# Proteins co-purifying with HA-tagged calnexin in uninfected human A549 cells

Calnexin is an ER membrane lectin chaperone that binds newly made N-glycosylated proteins and helps them fold before they leave the ER. HA-tagged calnexin was stably expressed in A549 lung carcinoma cells and pulled down with anti-HA beads from mock-infected cells, with cells expressing the HA tag alone as the background control. In the study it served as a reference ER-resident bait alongside the atlastins.

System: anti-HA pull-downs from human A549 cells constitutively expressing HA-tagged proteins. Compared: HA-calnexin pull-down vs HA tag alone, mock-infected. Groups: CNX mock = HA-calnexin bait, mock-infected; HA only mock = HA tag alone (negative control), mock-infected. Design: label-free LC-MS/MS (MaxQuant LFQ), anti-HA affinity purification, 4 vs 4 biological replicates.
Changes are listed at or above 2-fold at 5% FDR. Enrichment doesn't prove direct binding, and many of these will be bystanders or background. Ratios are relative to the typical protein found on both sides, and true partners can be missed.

Of 805 proteins tested, 318 were enriched.

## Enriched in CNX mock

| Gene | Fold change | q |
| --- | --- | --- |
| CANX | 2500000x | 3e-09 |
| ITGB1 | 300000x | 2e-11 |
| EGFR | 21000x | 2e-08 |
| LAMA5 | 21000x | 1e-09 |
| LOXL2 | 15000x | 3e-07 |
| ITGAV | 12000x | 9e-10 |
| SERPINE1 | 10000x | 1e-07 |
| RPN1 | 10000x | 1e-08 |
| DDOST | 6900x | 1e-07 |
| RTN4RL2 | 6800x | 3e-09 |
| CEMIP2 | 3900x | 5e-05 |
| NAGLU | 3900x | 9e-09 |
| NUP210 | 3300x | 7e-08 |
| CPD | 3000x | 1e-06 |
| ATL3 | 1400x | 0.0001 |
| ITGA11 | 1300x | 3e-06 |
| CTSB | 1200x | 2e-08 |
| CNTNAP3 | 1200x | 9e-10 |
| PDIA3 | 920x | 9e-10 |
| AMIGO2 | 550x | 8e-05 |
| ATP1B1 | 530x | 2e-06 |
| MET | 500x | 7e-05 |
| LAMC1 | 460x | 1e-08 |
| TAPBP | 380x | 8e-05 |
| TECR | 370x | 4e-07 |
| GLA | 310x | 5e-05 |
| ATP2A2 | 300x | 2e-08 |
| ASPH | 300x | 8e-07 |
| FADS2 | 290x | 3e-09 |
| HACD3 | 280x | 1e-05 |
| LAMB1 | 260x | 9e-05 |
| PHB2 | 220x | 4e-05 |
| BMP1/TLL2 | 190x | 3e-05 |
| CLPTM1 | 180x | 9e-07 |
| LAMB2 | 170x | 8e-06 |
| ABCC1 | 160x | 1e-07 |
| SLC3A2 | 160x | 6e-06 |
| TIMP1 | 130x | 8e-07 |
| PTRH2 | 110x | 0.0001 |
| SLC25A6 | 94x | 1e-08 |
| UGGT1 | 94x | 8e-07 |
| SCD | 94x | 2e-07 |
| CHP1 | 93x | 3e-06 |
| SLC7A5 | 89x | 3e-06 |
| TM9SF3 | 87x | 2e-06 |
| SLC25A11 | 84x | 2e-08 |
| PHB1 | 68x | 2e-06 |
| CPT1A | 65x | 4e-07 |
| DNASE2 | 55x | 5e-05 |
| SERPINH1 | 50x | 4e-06 |
| SULF2 | 48x | 0.0003 |
| PRKDC | 48x | 2e-08 |
| SEC61B | 40x | 1e-07 |
| TMEM33 | 39x | 7e-05 |
| LRP1 | 38x | 0.0001 |
| SURF4 | 35x | 0.0002 |
| UGT1A9 | 33x | 0.0001 |
| NAMPT | 31x | 1e-07 |
| TFRC | 30x | 3e-08 |
| SLC25A13 | 30x | 2e-07 |
| TIMM23/TIMM23B | 29x | 6e-05 |
| NDUFA4 | 29x | 0.0002 |
| AUP1 | 28x | 2e-05 |
| SLC25A3 | 27x | 4e-09 |
| AIFM1 | 26x | 8e-05 |
| ITGA2 | 26x | 3e-05 |
| ERGIC1 | 26x | 6e-05 |
| OLFML2A | 24x | 9e-06 |
| TXNDC15 | 24x | 8e-08 |
| PAPPA | 23x | 2e-05 |
| DPM1 | 23x | 0.0002 |
| HSD17B12 | 23x | 2e-06 |
| XPO1 | 20x | 6e-07 |
| LRRC59 | 18x | 3e-08 |
| SLC25A1 | 18x | 2e-05 |
| SSR4 | 17x | 0.0004 |
| TIMM50 | 17x | 2e-06 |
| EIF3B | 16x | 2e-05 |
| SLC12A4/SLC12A6 | 15x | 0.008 |
| CSE1L | 15x | 0.04 |
| RTN4 | 15x | 0.002 |
| ERO1A | 14x | 0.0006 |
| ERMP1 | 14x | 0.0001 |
| TMED10 | 14x | 0.0006 |
| SLC25A5 | 13x | 5e-09 |
| PPP2R1A/PPP2R1B | 13x | 5e-05 |
| HYOU1 | 13x | 2e-06 |
| P4HB | 12x | 1e-07 |
| NAP1L1 | 12x | 1e-06 |
| GCN1 | 11x | 2e-05 |
| RAB10/RAB1A/RAB1B/… | 11x | 6e-06 |
| TUBA1A/TUBA3E | 10x | 9e-07 |
| RHOF | 10x | 0.003 |
| GNB1 | 9.9x | 5e-05 |
| ALDH3A2 | 9.8x | 0.001 |
| ATP5F1A | 9.6x | 1e-07 |
| PRMT1 | 9.1x | 1e-05 |
| CNTNAP3B | 9x | 6e-06 |
| COPB2 | 8x | 3e-05 |
| CKAP4 | 7.8x | 0.0003 |
| TUBA4A | 7.8x | 1e-07 |
| DNAJA2 | 7.7x | 4e-07 |
| NCLN | 7.5x | 5e-05 |
| ATP5F1B | 7.5x | 3e-05 |
| HSPH1 | 7.3x | 0.0001 |
| SLC25A10 | 7x | 0.0001 |
| TNPO1 | 7x | 6e-05 |
| KPNB1 | 7x | 2e-06 |
| DNAJA1 | 6.9x | 4e-07 |
| S100A6 | 6.8x | 3e-05 |
| IPO7 | 6.8x | 2e-05 |
| EMD | 6.8x | 0.0009 |
| LMAN2 | 6.4x | 0.0009 |
| NOP56 | 6x | 0.0002 |
| COPA | 5.9x | 0.0002 |
| TUBA1B | 5.9x | 3e-07 |
| MPRIP | 5.9x | 4e-05 |
| ARCN1 | 5.7x | 7e-06 |
| GLB1 | 5.6x | 0.0008 |
| ATP5MF | 5.6x | 0.008 |
| C1QBP | 5.1x | 0.0001 |
| RPS27 | 5.1x | 4e-07 |
| RCN1 | 4.9x | 4e-05 |
| MISP | 4.8x | 0.0007 |
| LGALS3BP | 4.5x | 4e-07 |
| B4DLN1 | 4.5x | 0.0001 |
| HSPA2 | 4.4x | 2e-05 |
| TPP1 | 4.2x | 5e-05 |
| LMO7 | 4.1x | 0.03 |
| CTSL | 4.1x | 0.002 |
| SQSTM1 | 4x | 0.006 |
| MYO1B | 4x | 0.02 |
| ATP5F1C | 4x | 0.0001 |
| PLOD1 | 3.8x | 0.0006 |
| TBL2 | 3.7x | 5e-05 |
| TUBB4B | 3.7x | 8e-07 |
| RBPMS | 3.6x | 0.003 |
| HSPA5 | 3.6x | 3e-06 |
| NTPCR | 3.5x | 0.0002 |
| SLC4A2 | 3.5x | 0.01 |
| UGDH | 3.5x | 0.0002 |
| RPLP1 | 3.4x | 0.0002 |
| CTPS1 | 3.3x | 0.0001 |
| MCM7 | 3.2x | 0.0003 |
| HSPA1A/HSPA1B | 2.9x | 1e-06 |
| TUBB3 | 2.9x | 0.02 |
| PPIB | 2.7x | 0.002 |
| SQOR | 2.6x | 0.004 |
| MRPS35 | 2.6x | 0.002 |
| TKT | 2.6x | 0.001 |
| RPL9 | 2.6x | 8e-05 |
| B2M | 2.6x | 0.02 |
| RPL30 | 2.5x | 2e-05 |
| MARS1 | 2.5x | 0.004 |
| RPL23 | 2.5x | 9e-06 |
| HSPA8 | 2.4x | 3e-06 |
| RPS20 | 2.4x | 1e-05 |
| RCN2 | 2.3x | 0.003 |
| GANAB | 2.2x | 0.02 |
| NOLC1 | 2.2x | 0.04 |
| TUBA1C | 2.2x | 0.01 |
| RPS19 | 2.2x | 0.0002 |
| MRPL44 | 2.2x | 0.03 |
| ARPC2 | 2.2x | 0.03 |
| FN1 | 2.1x | 0.007 |
| RPLP2 | 2.1x | 2e-05 |
| MAP1B/MAP1A | 2.1x | 0.001 |
| TWF1 | 2.1x | 0.02 |
| ACTR2 | 2x | 0.02 |
| RPS7 | 2x | 0.006 |
| TGM2 | 2x | 0.03 |

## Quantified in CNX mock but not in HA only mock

| Gene | Replicates detected |
| --- | --- |
| ARSL | 4/4 |
| PSAP | 4/4 |
| MFGE8 | 4/4 |
| PON2 | 4/4 |
| PLD3 | 4/4 |
| RPN2 | 4/4 |
| ADAM17 | 4/4 |
| CD109 | 4/4 |
| ATP1B3 | 4/4 |
| ADAM9 | 4/4 |
| ITGB4 | 4/4 |
| IGF1R | 4/4 |
| SPINT2 | 4/4 |
| TCTN3 | 4/4 |
| HM13 | 4/4 |
| GRN | 4/4 |
| BSG | 4/4 |
| STT3B | 4/4 |
| GBA1 | 4/4 |
| ADGRG1 | 4/4 |
| GGT1/GGT3P/GGT2P | 4/4 |
| LNPEP | 4/4 |
| MAGT1 | 4/4 |
| ATF6B | 4/4 |
| FZD2 | 4/4 |
| FUCA2 | 4/4 |
| MRC2 | 4/4 |
| PLXNB2 | 4/4 |
| CD44 | 4/4 |
| NPC1 | 4/4 |
| SCARA3 | 4/4 |
| EMC1 | 4/4 |
| NCEH1 | 4/4 |
| PRCP | 4/4 |
| ATRN | 4/4 |
| GNS | 4/4 |
| ITGA6 | 4/4 |
| PCYOX1 | 4/4 |
| MEGF8 | 4/4 |
| PLOD2 | 4/4 |
| IL6ST | 4/4 |
| NRCAM | 4/4 |
| ADGRG6 | 4/4 |
| HEXB | 4/4 |
| GGCX | 4/4 |
| TTC17 | 4/4 |
| TMEM131 | 4/4 |
| CLGN | 4/4 |
| NRP2 | 4/4 |
| FOXRED2 | 4/4 |
| CHST3 | 4/4 |
| TMEM259 | 4/4 |
| ABCC3 | 4/4 |
| CTSF | 4/4 |
| ADAM15 | 4/4 |
| CD320 | 4/4 |
| CNTN1 | 4/4 |
| CHST14 | 4/4 |
| ST6GAL2 | 4/4 |
| GUSB | 4/4 |
| STT3A | 4/4 |
| ANTXR1 | 4/4 |
| CACNA2D1 | 4/4 |
| EDEM2 | 4/4 |
| PLAUR | 4/4 |
| LIPA | 4/4 |
| SLC39A14 | 4/4 |
| PROCR | 4/4 |
| B4GALT4 | 4/4 |
| NT5E | 4/4 |
| ENTPD6 | 4/4 |
| B3GNT3 | 4/4 |
| ATP6AP2 | 4/4 |
| MGRN1 | 4/4 |
| TPBG | 4/4 |
| ARSB | 4/4 |
| TUSC3 | 4/4 |
| EXT2 | 4/4 |
| SGCB | 4/4 |
| ATF6 | 4/4 |
| LRRN2 | 4/4 |
| PLXNA3 | 4/4 |
| LGR4 | 4/4 |
| ANO6 | 4/4 |
| PGAP1 | 4/4 |
| LAMP1 | 4/4 |
| ALCAM | 4/4 |
| ITGA1 | 4/4 |
| GAA | 4/4 |
| ARSK | 4/4 |
| ST3GAL5 | 4/4 |
| SUSD2 | 4/4 |
| GPX8 | 4/4 |
| GPC1 | 4/4 |
| SLC12A2 | 4/4 |
| LGMN | 4/4 |
| PLAU | 4/4 |
| TGFB1 | 4/4 |
| SEL1L | 4/4 |
| GABRB3/GABRB2/GABRB1 | 4/4 |
| PLD5 | 4/4 |
| ADGRF4 | 4/4 |
| ARSD | 4/4 |
| LMF2 | 4/4 |
| OSMR | 4/4 |
| SUSD1 | 4/4 |
| TMTC3 | 4/4 |
| GABRA5 | 4/4 |
| SLC39A10 | 4/4 |
| SGCD | 4/4 |
| OS9 | 4/4 |
| TMED9 | 4/4 |
| M6PR | 4/4 |
| IDUA | 4/4 |
| TNFRSF1A | 4/4 |
| ACP2 | 4/4 |
| NPTN | 4/4 |
| ERLEC1 | 4/4 |
| SEL1L3 | 4/4 |
| CLPTM1L | 4/4 |
| POMT1 | 4/4 |
| PIGT | 4/4 |
| PPT1 | 4/4 |
| TTC13 | 4/4 |
| SCARB2 | 4/4 |
| WNT7B | 4/4 |
| SLC6A6 | 4/4 |
| SUMF2 | 4/4 |
| TMX1 | 4/4 |
| PIGS | 4/4 |
| GLG1 | 4/4 |
| SGSH | 4/4 |
| PLXND1 | 4/4 |
| SCPEP1 | 4/4 |
| PTPRK | 4/4 |
| CTSA | 4/4 |
| TRAM1 | 4/4 |
| OGFOD3 | 4/4 |
| MST1R | 4/4 |
| VDAC2 | 4/4 |
| TOR1AIP2 | 4/4 |
| NPTX1 | 4/4 |
| SUN1 | 4/4 |
| CTSC | 4/4 |
| HFE | 4/4 |
| HAVCR1 | 4/4 |
| THBS1 | 4/4 |

The enriched proteins are dominated by glycosylated secretory and cell-surface proteins expected as folding clients, such as integrins (ITGB1, ITGAV, ITGA11, ITGB4), receptor tyrosine kinases (EGFR, MET, IGF1R), laminins and lysosomal enzymes. Subunits of the oligosaccharyltransferase complex (RPN1, RPN2, DDOST), which glycosylates these clients, co-purify as well.